**Macaca fascicularis NTM (Neurotrimin) [A0A7N9CI28]**

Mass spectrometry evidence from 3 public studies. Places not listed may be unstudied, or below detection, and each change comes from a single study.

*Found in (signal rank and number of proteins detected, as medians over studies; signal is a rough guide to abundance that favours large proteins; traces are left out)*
spinal cord [rank 400 of 5200 (1 study)]
cerebrospinal fluid [rank 180 of 640 (1 study)]
cerebral cortex [rank 650 of 5300 (1 study)]

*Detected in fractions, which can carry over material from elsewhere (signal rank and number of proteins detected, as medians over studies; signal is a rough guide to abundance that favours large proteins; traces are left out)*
cerebral cortex, synaptosomes [rank 420 of 7900 (1 study)]